== Polar metabolites in human stomach cancer cell lines (negative-mode HILIC) ==

Gastric cancer lines from the Cancer Cell Line Encyclopedia were cultured untreated in standard media with fetal bovine serum. Their polar metabolites were extracted in cold 80% methanol and measured by targeted HILIC mass spectrometry in negative ion mode, which favours acidic and phosphorylated compounds.

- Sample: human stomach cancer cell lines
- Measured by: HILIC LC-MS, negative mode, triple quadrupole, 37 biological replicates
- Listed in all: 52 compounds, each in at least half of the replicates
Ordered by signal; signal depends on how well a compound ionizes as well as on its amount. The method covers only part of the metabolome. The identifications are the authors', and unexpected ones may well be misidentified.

- Hexose
- Sorbitol
- Lactic acid
- Malic acid
- Succinic acid or Methylmalonic acid
- Pantothenic acid
- Citric acid
- Glutathione
- Fumaric acid or Maleic acid or 2-Oxoisovaleric acid
- Phosphocreatine
- Hexose phosphate
- Xanthine
- Uracil
- UDP-galactose or UDP-glucose
- NAD+
- Uric acid; detected in 36 of 37
- Inositol; detected in 35 of 37
- Glycerol 3-phosphate
- Thymine; detected in 33 of 37
- Isocitric acid
- Uridine
- Ribose 5-phosphate or Ribulose 5-phosphate
- Glucuronic acid
- Oxalic acid; detected in 34 of 37
- 4-Pyridoxic acid; detected in 31 of 37
- AMP
- Glutathione disulfide; detected in 36 of 37
- Adipic acid; detected in 35 of 37
- 3-Phosphoglyceric acid; detected in 35 of 37
- 2-Oxoglutaric acid; detected in 19 of 37
- Hypoxanthine; detected in 33 of 37
- Dihydroxyacetone phosphate or Glyceraldehyde 3-phosphate; detected in 28 of 37
- Aconitic acid
- Adenine; detected in 29 of 37
- UMP; detected in 29 of 37
- 2-Aminoadipic acid; detected in 34 of 37
- 6-Phosphogluconic acid; detected in 30 of 37
- Cystathionine; detected in 32 of 37
- GMP
- 3-Methyladipic acid or Pimelic acid; detected in 27 of 37
- Erythrose 4-phosphate; detected in 31 of 37
- Inosine; detected in 36 of 37
- Cytidine; detected in 30 of 37
- Phosphoenolpyruvic acid; detected in 35 of 37
- Malondialdehyde; detected in 32 of 37
- CMP; detected in 33 of 37
- Kynurenine; detected in 33 of 37
- NADP+; detected in 33 of 37
- 2-Hydroxybutyric acid; detected in 19 of 37
- Guanosine; detected in 31 of 37
- dCMP; detected in 23 of 37
- cAMP; detected in 32 of 37

Hexose, sorbitol and lactate, the end product of glycolysis, lead the list, followed by the TCA-cycle acids malate, succinate and citrate. Glutathione and phosphocreatine also rank highly.